**Babesia divergens infection and central carbon metabolism in cultured human erythrocytes (targeted LC-MS, negative mode)**

Babesia divergens multiplies inside human red blood cells and relies heavily on glucose. Erythrocytes cultured with the parasite to about 40% parasitemia were compared with uninfected erythrocytes cultured in parallel in the same medium. Glycolytic, pentose phosphate and citric acid cycle intermediates, cofactors and amino acids were measured in methanol extracts of the cell pellets by targeted LC-MS/MS.

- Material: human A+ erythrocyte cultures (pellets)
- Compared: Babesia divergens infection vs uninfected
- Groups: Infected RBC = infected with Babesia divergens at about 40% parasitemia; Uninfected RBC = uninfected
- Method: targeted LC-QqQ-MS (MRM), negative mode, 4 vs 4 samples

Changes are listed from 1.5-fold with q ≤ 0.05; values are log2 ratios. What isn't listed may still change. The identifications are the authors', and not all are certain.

Of 30 compounds compared, 5 were higher and 9 lower in “Infected RBC” than in “Uninfected RBC”.

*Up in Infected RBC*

| name | log2 fold change | consistent replicates |
| --- | --- | --- |
| Itaconic acid | +5.9 | 4/4 |
| AMP | +5.6 | 4/4 |
| Pyruvic acid | +3.8 | 4/4 |
| NADH | +3.4 | 4/4 |
| Succinic acid | +1.2 | 4/4 |

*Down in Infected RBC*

| molecule | log2 fold change | consistent replicates |
| --- | --- | --- |
| Fructose 6-phosphate | -4.8 | 4/4 |
| Glucose 6-phosphate | -4.7 | 4/4 |
| Ribose 5-phosphate | -2.6 | 4/4 |
| Dihydroxyacetone phosphate | -2.5 | 4/4 |
| Sedoheptulose 7-phosphate | -2.2 | 4/4 |
| Pentose 5-phosphate | -2.1 | 4/4 |
| Glutamine | -1.3 | 4/4 |
| NAD+ | -1.2 | 4/4 |
| Glutamic acid | -1.1 | 4/4 |

Glucose 6-phosphate, fructose 6-phosphate and pentose phosphate pathway intermediates are lower in infected pellets, while pyruvate, NADH and AMP are higher, pointing to a strong shift in glucose handling. Itaconic acid is among the largest increases, but human red cells have no known route to make it, so its source is unresolved. Infected pellets mix infected and uninfected cells, and the changes combine parasite and host metabolism.